**hup2 DNA-binding protein HU 2 in Streptomyces coelicolor**

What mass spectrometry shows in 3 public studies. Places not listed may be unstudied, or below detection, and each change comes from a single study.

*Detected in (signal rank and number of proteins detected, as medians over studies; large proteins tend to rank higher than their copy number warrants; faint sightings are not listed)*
cultured cells  #590 of 1800 (2 studies, 99 to 1100)

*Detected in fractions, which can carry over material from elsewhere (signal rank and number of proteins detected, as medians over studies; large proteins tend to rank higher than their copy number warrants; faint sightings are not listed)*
cultured cells, 70S ribosome fraction  #100 of 390 (1 study)

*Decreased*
strain 2H1I vs wild type — Streptomyces coelicolor colonies grown on SFM agar — 11-fold (n=3)
strain 9H1A vs wild type — Streptomyces coelicolor colonies grown on SFM agar — 11-fold (n=3)
wblC deletion vs wild type, both treated with tetracycline — 70S ribosome fractions from Streptomyces coelicolor A3(2) wblC deletion mutant cells vs 70S ribosome fractions from wild-type Streptomyces coelicolor A3(2) cells — 2.1-fold (n=4)